**Ubiquitination sites in CCNF knockout versus wild-type human SH-SY5Y cells**

Human SH-SY5Y neuroblastoma cells with CRISPR deletion of CCNF, which encodes the SCF ubiquitin ligase adaptor cyclin-F, were compared with wild-type cells by SILAC labelling. Ubiquitinated peptides were enriched with an antibody against the di-glycine remnant that trypsin leaves on modified lysines. Sites that lose ubiquitination in the knockout are candidate cyclin-F substrates.

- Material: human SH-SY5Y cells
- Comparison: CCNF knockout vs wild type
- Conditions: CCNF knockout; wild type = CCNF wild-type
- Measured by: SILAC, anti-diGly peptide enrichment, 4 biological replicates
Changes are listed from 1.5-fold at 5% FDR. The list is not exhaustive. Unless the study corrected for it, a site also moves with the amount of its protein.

Of 2489 ubiquitination (diGly remnant on lysine) sites compared, 105 were higher and 107 lower in “CCNF knockout” than in “wild type”.

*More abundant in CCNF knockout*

| Gene | Site | Accession | Description | Fold | Same direction in |
| --- | --- | --- | --- | --- | --- |
| TMED7 | K215 | Q9Y3B3 | Transmembrane emp24 domain-containing protein 7 | 3.5× | 2/2 |
| ERGIC2 | K14 | Q96RQ1 | Endoplasmic reticulum-Golgi intermediate compartment protein 2 | 3.3× | 2/2 |
| SLC7A1 | K484 | P30825 | High affinity cationic amino acid transporter 1 | 2.8× | 2/2 |
| RBMX | K86 | P38159 | RNA-binding motif protein, X chromosome | 2.8× | 2/2 |
| TM9SF3 | K257 | Q9HD45 | Transmembrane 9 superfamily member 3 | 2.6× | 3/3 |
| ZUP1 | K525 | Q96AP4 | Zinc finger-containing ubiquitin peptidase 1 | 2.5× | 2/2 |
| FIS1 | K64 | Q9Y3D6 | Mitochondrial fission 1 protein | 2.4× | 2/2 |
| SPECC1L | K939 | Q69YQ0 | Cytospin-A | 2.3× | 2/2 |
| SNX5 | K337 | Q9Y5X3 | Sorting nexin-5 | 2.3× | 2/2 |
| TPR | K290 | P12270 | Nucleoprotein TPR | 2.3× | 2/2 |
| LMAN1 | K346 | P49257 | Protein ERGIC-53 | 2.3× | 2/2 |
| TMEM115 | K289 | Q12893 | Transmembrane protein 115 | 2.3× | 4/4 |
| TMEM165 | K198 | Q9HC07 | Transmembrane protein 165 | 2.2× | 2/2 |
| HSPA1B | K108 | P0DMV9 | Heat shock 70 kDa protein 1B | 2.2× | 2/2 |
| RPL15 | K56 | P61313 | Large ribosomal subunit protein eL15 | 2.2× | 3/3 |
| VCP | K231 | P55072 | Transitional endoplasmic reticulum ATPase | 2.2× | 2/2 |
| SLC25A6 | K105 | P12236 | ADP/ATP translocase 3 | 2.2× | 4/4 |
| CCDC138 | K123 | Q96M89 | Coiled-coil domain-containing protein 138 | 2.1× | 3/3 |
| BCAP31 | K221 | P51572 | B-cell receptor-associated protein 31 | 2.1× | 3/3 |
| SEC22B | K178 | O75396 | Vesicle-trafficking protein SEC22b | 2.1× | 2/2 |
| NF2 | K533 | P35240 | Merlin | 2.1× | 2/2 |
| RPN1 | K488 | P04843 | Dolichyl-diphosphooligosaccharide--protein glycosyltransferase subunit 1 | 2× | 4/4 |
| UQCRFS1 | K163 | P47985 | Cytochrome b-c1 complex subunit Rieske, mitochondrial | 2× | 2/2 |
| SCAMP3 | K313 | O14828 | Secretory carrier-associated membrane protein 3 | 2× | 4/4 |
| SSR3 | K8 | Q9UNL2 | Translocon-associated protein subunit gamma | 2× | 2/2 |
| HNRNPA3 | K151 | P51991 | Heterogeneous nuclear ribonucleoprotein A3 | 2× | 3/3 |
| GLUL | K372 | P15104 | Glutamine synthetase | 2× | 2/2 |
| PABPC1 | K284 | P11940 | Polyadenylate-binding protein | 1.9× | 4/4 |
| VIM | K139 | P08670 | Vimentin | 1.9× | 2/2 |
| RER1 | K14 | O15258 | Protein RER1 | 1.9× | 2/2 |
| SEC61A1 | K395 | P61619 | Protein transport protein Sec61 subunit alpha isoform 1 | 1.9× | 4/4 |
| YIPF3 | K86 | Q9GZM5 | Protein YIPF3 | 1.9× | 2/2 |
| PRAF2 | K159 | O60831 | PRA1 family protein 2 | 1.9× | 4/4 |
| HEATR1 | K510 | Q9H583 | HEAT repeat-containing protein 1 | 1.9× | 2/2 |
| SQSTM1 | K435 | Q13501 | Sequestosome-1 | 1.9× | 4/4 |
| HSPA1B | K526 | P0DMV9 | Heat shock 70 kDa protein 1B | 1.9× | 2/2 |
| RHOA | K135 | P61586 | Transforming protein RhoA | 1.9× | 3/3 |
| BPNT1 | K49 | O95861 | 3'(2'),5'-bisphosphate nucleotidase 1 | 1.8× | 2/2 |
| PKM | K206 | P14618 | Pyruvate kinase PKM | 1.8× | 3/3 |
| ATP1A1 | K36 | P05023 | Sodium/potassium-transporting ATPase subunit alpha-1 | 1.8× | 2/2 |
| TMEM165 | K208 | Q9HC07 | Transmembrane protein 165 | 1.8× | 2/2 |
| CUEDC2 | K256 | Q9H467 | CUE domain-containing protein 2 | 1.8× | 4/4 |
| LBR | K190 | Q14739 | Delta(14)-sterol reductase LBR | 1.8× | 4/4 |
| GABARAPL2 | K97 | P60520 | Gamma-aminobutyric acid receptor-associated protein-like 2 | 1.8× | 2/2 |
| ARCN1 | K485 | P48444 | Coatomer subunit delta | 1.8× | 2/2 |
| ZUP1 | K276 | Q96AP4 | Zinc finger-containing ubiquitin peptidase 1 | 1.8× | 4/4 |
| ATP1A1 | K468 | P05023 | Sodium/potassium-transporting ATPase subunit alpha-1 | 1.8× | 2/2 |
| PDCD6IP | K638 | Q8WUM4 | Programmed cell death 6-interacting protein | 1.8× | 3/3 |
| RDH11 | K112 | Q8TC12 | Retinol dehydrogenase 11 | 1.7× | 2/2 |
| TMEM30A | K24 | Q9NV96 | Cell cycle control protein 50A | 1.7× | 3/3 |
| SLC25A5 | K147 | P05141 | ADP/ATP translocase 2 | 1.7× | 4/4 |
| NDUFA8 | K65 | P51970 | NADH dehydrogenase [ubiquinone] 1 alpha subcomplex subunit 8 | 1.7× | 2/2 |
| GNG5 | K12 | P63218 | Guanine nucleotide-binding protein G(I)/G(S)/G(O) subunit gamma-5 | 1.7× | 2/2 |
| TP53 | K357 | P04637 | Cellular tumor antigen p53 | 1.7× | 4/4 |
| S100A10 | K57 | P60903 | Protein S100-A10 | 1.7× | 3/3 |
| BCAP31 | K185 | P51572 | B-cell receptor-associated protein 31 | 1.7× | 2/2 |
| S100A10 | K28 | P60903 | Protein S100-A10 | 1.7× | 4/4 |
| SLC38A2 | K59 | Q96QD8 | Sodium-coupled neutral amino acid transporter 2 | 1.7× | 2/2 |
| VTI1B | K13 | Q9UEU0 | Vesicle transport through interaction with t-SNAREs homolog 1B | 1.7× | 2/2 |
| STX7 | K24 | O15400 | Syntaxin-7 | 1.7× | 4/4 |
| NF2 | K364 | P35240 | Merlin | 1.7× | 2/2 |
| UCHL5 | K210 | Q9Y5K5 | Ubiquitin carboxyl-terminal hydrolase isozyme L5 | 1.7× | 3/3 |
| OTUD5 | K219 | Q96G74 | OTU domain-containing protein 5 | 1.7× | 4/4 |
| RPL34 | K36 | P49207 | Large ribosomal subunit protein eL34 | 1.6× | 3/3 |
| EPS15L1 | K531 | Q9UBC2 | Epidermal growth factor receptor substrate 15-like 1 | 1.6× | 4/4 |
| ACSL4 | K354 | O60488 | Long-chain-fatty-acid--CoA ligase 4 | 1.6× | 2/2 |
| PI4K2A | K240 | Q9BTU6 | Phosphatidylinositol 4-kinase type 2-alpha | 1.6× | 2/2 |
| TMEM230 | K16 | Q96A57 | Transmembrane protein 230 | 1.6× | 3/3 |
| VAMP2 | K52 | P63027 | Vesicle-associated membrane protein 3 | 1.6× | 4/4 |
| STEAP3 | K484 | Q658P3 | Metalloreductase STEAP3 | 1.6× | 2/2 |
| APLP2 | K756 | Q06481 | Amyloid beta precursor like protein 2 | 1.6× | 3/3 |
| MCM6 | K744 | Q14566 | DNA replication licensing factor MCM6 | 1.6× | 3/3 |
| COPA | K411 | P53621 | Coatomer subunit alpha | 1.6× | 2/2 |
| SCAMP2 | K95 | O15127 | Secretory carrier-associated membrane protein 2 | 1.6× | 2/2 |
| CUEDC2 | K279 | Q9H467 | CUE domain-containing protein 2 | 1.6× | 3/3 |
| VAMP7 | K137 | P51809 | Vesicle-associated membrane protein 7 | 1.6× | 4/4 |
| RPL24 | K77 | P83731 | Large ribosomal subunit protein eL24 | 1.6× | 4/4 |
| ARL6IP5 | K151 | O75915 | PRA1 family protein 3 | 1.6× | 2/2 |
| VIM | K402 | P08670 | Vimentin | 1.6× | 2/2 |
| FAF2 | K329 | Q96CS3 | FAS-associated factor 2 | 1.6× | 4/4 |
| FAF2 | K367 | Q96CS3 | FAS-associated factor 2 | 1.6× | 4/4 |
| ATP1A1 | K661 | P05023 | Sodium/potassium-transporting ATPase subunit alpha-1 | 1.6× | 4/4 |
| RPL24 | K27 | P83731 | Large ribosomal subunit protein eL24 | 1.6× | 2/2 |
| ATP1A1 | K526 | P05023 | Sodium/potassium-transporting ATPase subunit alpha-1 | 1.6× | 4/4 |
| VCP | K668 | P55072 | Transitional endoplasmic reticulum ATPase | 1.6× | 4/4 |
| CCT3 | K78 | P49368 | T-complex protein 1 subunit gamma | 1.5× | 2/2 |
| UCHL5 | K234 | Q9Y5K5 | Ubiquitin carboxyl-terminal hydrolase isozyme L5 | 1.5× | 3/3 |
| GJA1 | K243 | P17302 | Gap junction alpha-1 protein | 1.5× | 3/3 |
| SPCS1 | K82 | Q9Y6A9 | Signal peptidase complex subunit 1 | 1.5× | 3/3 |
| MORF4L2 | K49 | Q15014 | Mortality factor 4-like protein 2 | 1.5× | 4/4 |
| DNAJA1 | K32 | P31689 | DnaJ homolog subfamily A member 1 | 1.5× | 3/3 |
| AURKB | K56 | Q96GD4 | Aurora kinase B | 1.5× | 4/4 |
| VCP | K18 | P55072 | Transitional endoplasmic reticulum ATPase | 1.5× | 4/4 |
| VCP | K109 | P55072 | Transitional endoplasmic reticulum ATPase | 1.5× | 4/4 |
| SLC2A1 | K245 | P11166 | Solute carrier family 2, facilitated glucose transporter member 1 | 1.5× | 4/4 |
| BCL7A | K27 | Q4VC05 | B-cell CLL/lymphoma 7 protein family member A | 1.5× | 2/2 |
| ARL6IP1 | K96 | Q15041 | ADP-ribosylation factor-like protein 6-interacting protein 1 | 1.5× | 4/4 |
| VIM | K120 | P08670 | Vimentin | 1.5× | 4/4 |
| KCT2 | K239 | Q8NC54 | Keratinocyte-associated transmembrane protein 2 | 1.5× | 4/4 |
| LMNB1 | K389 | P20700 | Lamin-B1 | 1.5× | 3/3 |
| GNL3 | K253 | Q9BVP2 | Guanine nucleotide-binding protein-like 3 | 1.5× | 2/2 |
| SCAMP3 | K101 | O14828 | Secretory carrier-associated membrane protein 3 | 1.5× | 3/3 |
| GNAS | K338 | P63092 | Guanine nucleotide-binding protein G(s) subunit alpha isoforms short | 1.5× | 3/3 |
| NPC1 | K1180 | O15118 | Niemann-Pick C1 protein | 1.5× | 2/2 |
| EIF3A | K775 | Q14152 | Eukaryotic translation initiation factor 3 subunit A | 1.5× | 3/3 |

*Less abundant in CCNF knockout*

| Gene | Site | Accession | Description | Fold | Same direction in |
| --- | --- | --- | --- | --- | --- |
| RPS20 | K49 and/or K51 | P60866 | Small ribosomal subunit protein uS10 | 8.7× | 4/4 |
| RPS20 | K67 | P60866 | Small ribosomal subunit protein uS10 | 4.8× | 3/3 |
| RPS20 | K59 | P60866 | Small ribosomal subunit protein uS10 | 4.4× | 3/3 |
| EIF2S2 | K276 | P20042 | Eukaryotic translation initiation factor 2 subunit 2 | 4.1× | 2/2 |
| RPL12 | K48 | P30050 | Large ribosomal subunit protein uL11 | 3.9× | 3/3 |
| RPS20 | K75 | P60866 | Small ribosomal subunit protein uS10 | 3.6× | 3/3 |
| FANCD2 | K561 | Q9BXW9 | Fanconi anemia group D2 protein | 3.5× | 2/2 |
| RPS3 | K214 | P23396 | Small ribosomal subunit protein uS3 | 3.1× | 3/3 |
| EEF1A1 | K392 | P68104 | Elongation factor 1-alpha 1 | 3.1× | 4/4 |
| RPL12 | K83 | P30050 | Large ribosomal subunit protein uL11 | 2.8× | 3/3 |
| RPS20 | K30 | P60866 | Small ribosomal subunit protein uS10 | 2.8× | 2/2 |
| FANCI | K523 | Q9NVI1 | Fanconi anemia group I protein | 2.7× | 4/4 |
| RPS2 | K114 | P15880 | Small ribosomal subunit protein uS5 | 2.6× | 2/2 |
| RPS3A | K27 | P61247 | Small ribosomal subunit protein eS1 | 2.5× | 3/3 |
| RPS2 | K263 | P15880 | Small ribosomal subunit protein uS5 | 2.5× | 2/2 |
| CCT7 | K166 | Q99832 | T-complex protein 1 subunit eta | 2.5× | 2/2 |
| RPS2 | K58 | P15880 | Small ribosomal subunit protein uS5 | 2.4× | 4/4 |
| SSSCA1 | K27 | E9PN57 | Sjoegren syndrome/scleroderma autoantigen 1 | 2.4× | 2/2 |
| PCNA | K164 | P12004 | Proliferating cell nuclear antigen | 2.3× | 4/4 |
| CCT4 | K126 | P50991 | T-complex protein 1 subunit delta | 2.3× | 2/2 |
| NOL11 | K125 | Q9H8H0 | Nucleolar protein 11 | 2.2× | 2/2 |
| MDH1 | K205 | P40925 | Malate dehydrogenase, cytoplasmic | 2.2× | 2/2 |
| CPSF3 | K487 | Q9UKF6 | Cleavage and polyadenylation specificity factor subunit 3 | 2.2× | 4/4 |
| RPS2 | K176 | P15880 | Small ribosomal subunit protein uS5 | 2.1× | 4/4 |
| ASCC3 | K213 | Q8N3C0 | Activating signal cointegrator 1 complex subunit 3 | 2.1× | 4/4 |
| RPS6 | K58 | P62753 | Small ribosomal subunit protein eS6 | 2.1× | 4/4 |
| CCT4 | K65 | P50991 | T-complex protein 1 subunit delta | 2× | 3/3 |
| RPS10 | K107 | P46783 | Small ribosomal subunit protein eS10 | 2× | 4/4 |
| TOM1L2 | K447 | Q6ZVM7 | TOM1-like protein 2 | 2× | 2/2 |
| PTP4A1 | K126 | A0A0D9SGK2 | Protein tyrosine phosphatase type IVA 2 | 1.9× | 2/2 |
| MATR3 | K770 | P43243 | Matrin-3 | 1.9× | 2/2 |
| YWHAQ | K68 | P27348 | 14-3-3 protein theta | 1.9× | 4/4 |
| RPS9 | K121 | A0A024R4M0 | 40S ribosomal protein S9 | 1.9× | 4/4 |
| RPS25 | K66 | P62851 | Small ribosomal subunit protein eS25 | 1.9× | 4/4 |
| MAP1B | K555 | P46821 | Microtubule-associated protein 1B | 1.9× | 2/2 |
| RPL13A | K114 | P40429 | Large ribosomal subunit protein uL13 | 1.9× | 4/4 |
| TRIM28 | K261 | Q13263 | Transcription intermediary factor 1-beta | 1.9× | 4/4 |
| PPM1B | K391 | O75688 | Protein phosphatase 1B | 1.9× | 4/4 |
| BAZ1B | K1089 | Q9UIG0 | Tyrosine-protein kinase BAZ1B | 1.9× | 2/2 |
| RPS10 | K139 | P46783 | Small ribosomal subunit protein eS10 | 1.9× | 4/4 |
| PMM1 | K30 | Q92871 | Phosphomannomutase 1 | 1.9× | 2/2 |
| SNRPG | K20 | P62308 | Small nuclear ribonucleoprotein G | 1.8× | 3/3 |
| RPS6 | K79 | P62753 | Small ribosomal subunit protein eS6 | 1.8× | 2/2 |
| UBE2L3 | K82 | P68036 | Ubiquitin-conjugating enzyme E2 L3 | 1.8× | 3/3 |
| RPS27A | K152 | P62979 | Ubiquitin-ribosomal protein eS31 fusion protein | 1.8× | 4/4 |
| RPS3A | K94 | P61247 | Small ribosomal subunit protein eS1 | 1.8× | 3/3 |
| MAGOH | K41 | P61326 | Protein mago nashi homolog | 1.8× | 4/4 |
| GIGYF2 | K1185 | Q6Y7W6 | PERQ amino acid-rich with GYF domain-containing protein 2 | 1.8× | 2/2 |
| RACK1 | K44 | P63244 | Small ribosomal subunit protein RACK1 | 1.8× | 4/4 |
| UBE2E3 | K58 | Q969T4 | Ubiquitin-conjugating enzyme E2 E3 | 1.8× | 4/4 |
| RPS3A | K240 | P61247 | Small ribosomal subunit protein eS1 | 1.8× | 2/2 |
| UBE2L3 | K131 | P68036 | Ubiquitin-conjugating enzyme E2 L3 | 1.8× | 2/2 |
| RPS20 | K4 | P60866 | Small ribosomal subunit protein uS10 | 1.8× | 3/3 |
| UBE2L3 | K138 | P68036 | Ubiquitin-conjugating enzyme E2 L3 | 1.8× | 4/4 |
| BIRC6 | K2270 | Q9NR09 | Dual E2 ubiquitin-conjugating enzyme/E3 ubiquitin-protein ligase BIRC6 | 1.8× | 3/3 |
| ASCC3 | K197 | Q8N3C0 | Activating signal cointegrator 1 complex subunit 3 | 1.7× | 2/2 |
| IPO5 | K690 | O00410 | Importin-5 | 1.7× | 3/3 |
| EDF1 | K143 | O60869 | Endothelial differentiation-related factor 1 | 1.7× | 2/2 |
| RPL13A | K53 | P40429 | Large ribosomal subunit protein uL13 | 1.7× | 3/3 |
| UBE2N | K74 | P61088 | Ubiquitin-conjugating enzyme E2 N | 1.7× | 4/4 |
| RPL13A | K159 | P40429 | Large ribosomal subunit protein uL13 | 1.7× | 4/4 |
| UBA1 | K593 | P22314 | Ubiquitin-like modifier-activating enzyme 1 | 1.7× | 4/4 |
| UBE2L3 | K96 | P68036 | Ubiquitin-conjugating enzyme E2 L3 | 1.7× | 4/4 |
| NPM1 | K202 | P06748 | Nucleophosmin | 1.7× | 2/2 |
| SMC1A | K648 | Q14683 | Structural maintenance of chromosomes protein | 1.7× | 3/3 |
| RPS20 | K8 | P60866 | Small ribosomal subunit protein uS10 | 1.7× | 4/4 |
| UBE2N | K94 | P61088 | Ubiquitin-conjugating enzyme E2 N | 1.7× | 4/4 |
| DNAJC7 | K390 | Q99615 | DnaJ homolog subfamily C member 7 | 1.6× | 3/3 |
| RAD18 | K376 | Q9NS91 | E3 ubiquitin-protein ligase RAD18 | 1.6× | 2/2 |
| CSTF2 | K189 | P33240 | Cleavage stimulation factor subunit 2 | 1.6× | 4/4 |
| UBE2N | K68 | P61088 | Ubiquitin-conjugating enzyme E2 N | 1.6× | 2/2 |
| NSFL1C | K127 | Q9UNZ2 | NSFL1 cofactor p47 | 1.6× | 2/2 |
| HSD17B11 | K105 | Q8NBQ5 | Estradiol 17-beta-dehydrogenase 11 | 1.6× | 2/2 |
| FKBP3 | K170 | Q00688 | Peptidyl-prolyl cis-trans isomerase FKBP3 | 1.6× | 3/3 |
| PCMT1 | K206 | P22061 | Protein-L-isoaspartate(D-aspartate) O-methyltransferase | 1.6× | 3/3 |
| RPL30 | K23 | P62888 | 60S ribosomal protein L30 | 1.6× | 4/4 |
| RPS23 | K135 | P62266 | Small ribosomal subunit protein uS12 | 1.6× | 2/2 |
| WDR45B | K206 | Q5MNZ6 | WD repeat domain phosphoinositide-interacting protein 3 | 1.6× | 2/2 |
| RPS3 | K197 | P23396 | Small ribosomal subunit protein uS3 | 1.6× | 2/2 |
| ASNS | K478 | P08243 | Asparagine synthetase [glutamine-hydrolyzing] | 1.6× | 2/2 |
| TNPO1 | K81 | Q92973 | Transportin-1 | 1.6× | 4/4 |
| CCT7 | K47 | Q99832 | T-complex protein 1 subunit eta | 1.6× | 4/4 |
| RPS7 | K155 | P62081 | Small ribosomal subunit protein eS7 | 1.6× | 2/2 |
| POLR2A | K1268 | A0A087WWE2 | DNA-directed RNA polymerase | 1.6× | 2/2 |
| HNRNPUL1 | K440 | Q9BUJ2 | Heterogeneous nuclear ribonucleoprotein U-like protein 1 | 1.6× | 3/3 |
| NACA | K104 | F8VNW4 | Nascent polypeptide-associated complex subunit alpha | 1.6× | 4/4 |
| SMU1 | K337 | Q2TAY7 | WD40 repeat-containing protein SMU1 | 1.6× | 2/2 |
| MSH6 | K518 | A0A087WWJ1 | DNA mismatch repair protein Msh6 | 1.6× | 4/4 |
| TRIM28 | K272 | Q13263 | Transcription intermediary factor 1-beta | 1.6× | 3/3 |
| HSP90AB1 | K107 | P08238 | Heat shock protein HSP 90-beta | 1.6× | 4/4 |
| HNRNPM | K698 | P52272 | Heterogeneous nuclear ribonucleoprotein M | 1.6× | 2/2 |
| RPS2 | K65 | P15880 | Small ribosomal subunit protein uS5 | 1.6× | 4/4 |
| HSP90AB1 | K69 | P08238 | Heat shock protein HSP 90-beta | 1.5× | 3/3 |
| HUWE1 | K1107 | Q7Z6Z7 | E3 ubiquitin-protein ligase HUWE1 | 1.5× | 2/2 |
| USP34 | K2100 | Q70CQ2 | Ubiquitin carboxyl-terminal hydrolase 34 | 1.5× | 4/4 |
| PCBP1 | K314 | Q15365 | Poly(rC)-binding protein 1 | 1.5× | 4/4 |
| CFL1 | K44 | P23528 | Cofilin-1 | 1.5× | 3/3 |
| RPS25 | K94 | P62851 | Small ribosomal subunit protein eS25 | 1.5× | 3/3 |
| RPS12 | K112 | P25398 | Small ribosomal subunit protein eS12 | 1.5× | 4/4 |
| CPNE3 | K158 | O75131 | Copine-3 | 1.5× | 3/3 |
| SEPT6 | K420 | B1AMS2 | Septin-6 | 1.5× | 2/2 |
| ZC3H15 | K27 | Q8WU90 | Zinc finger CCCH domain-containing protein 15 | 1.5× | 3/3 |
| PPP1CB | K303 | P62140 | Serine/threonine-protein phosphatase PP1-beta catalytic subunit | 1.5× | 3/3 |
| UBE2L3 | K73 | P68036 | Ubiquitin-conjugating enzyme E2 L3 | 1.5× | 4/4 |
| RPS7 | K74 | P62081 | Small ribosomal subunit protein eS7 | 1.5× | 4/4 |
| RPL10A | K130 | P62906 | Large ribosomal subunit protein uL1 | 1.5× | 3/3 |
| YWHAQ | K49 | P27348 | 14-3-3 protein theta | 1.5× | 4/4 |

The sites that decrease in the knockout are dominated by ribosomal proteins, with several lysines of RPS20, RPS2 and RPL12. Sites on the Fanconi anaemia proteins FANCD2 and FANCI, PCNA K164 and CCT chaperonin subunits also decrease. Site levels can also shift with protein abundance, and the knockout is a single engineered line, so some differences may reflect clonal variation rather than loss of cyclin-F.